# Homo sapiens DNAH14, Dynein axonemal heavy chain 14

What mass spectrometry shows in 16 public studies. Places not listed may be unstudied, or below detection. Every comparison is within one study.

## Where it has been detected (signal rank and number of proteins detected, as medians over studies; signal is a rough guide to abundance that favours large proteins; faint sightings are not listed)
iPSC-derived neural stem cells	rank 830 of 1500 (1 study)
iPSC-derived neural stem cells (Homo sapiens with Zika virus)	rank 910 of 1500 (1 study)
iPSC-derived neural stem cells (Homo sapiens with Dengue virus)	rank 920 of 1500 (1 study)
neutrophils	rank 1700 of 2500 (1 study)
sperm	rank 3100 of 5600 (2 studies, 1400 to 4700)
foreskin fibroblasts	rank 4200 of 9000 (1 study)
iPSC-derived cardiomyocytes	rank 3600 of 6000 (1 study)
HEK293T cells	rank 3800 of 5900 (2 studies, 1700 to 5900)
HCT116 cells	rank 4400 of 6300 (3 studies, 3200 to 4800)

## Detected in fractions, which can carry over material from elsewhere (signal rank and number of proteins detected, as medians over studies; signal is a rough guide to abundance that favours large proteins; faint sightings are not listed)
RKO cells, culture medium	rank 550 of 2200 (1 study)

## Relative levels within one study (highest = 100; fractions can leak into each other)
foreskin fibroblasts 100, embryonic stem cells 24, embryoid bodies 24
MDA-MB-231 cells mitochondria 100, MCF-12F cells mitochondria 36, T47D cells mitochondria 8

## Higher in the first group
MG132 vs DMSO in cysteine-free medium, in human HEK293T cells: 4-fold (n=4)
elesclomol with CuCl2 vs vehicle (DMSO), in human HT-1080 fibrosarcoma cells: 1.8-fold (n=3)
iPSC 201B7 vs parental dermal fibroblasts, in human induced pluripotent stem cells 201B7 vs human dermal fibroblasts HDF1388 in culture: quantified only in iPSC (n=3)

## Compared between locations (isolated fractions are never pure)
foreskin fibroblasts vs H9 embryonic stem cells, in Homo sapiens: 4.1-fold higher (n=3)